Oryza sativa LOC_Os03g29180 – Ubiquinone biosynthesis protein

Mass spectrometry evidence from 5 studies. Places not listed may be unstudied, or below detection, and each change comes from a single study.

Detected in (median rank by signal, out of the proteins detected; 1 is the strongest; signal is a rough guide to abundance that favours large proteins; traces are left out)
* anther; no. 290 of 1700 (1 study)
* leaf (Oryza sativa with Magnaporthe oryzae); no. 510 of 2300 (1 study)
* leaf; no. 1100 of 4500 (2 studies, 390 to 1800)
* seedling; no. 1400 of 4200 (1 study)
* shoot (Oryza sativa with Rhizoctonia solani); no. 1800 of 4300 (1 study)
* shoot; no. 1900 of 4300 (1 study)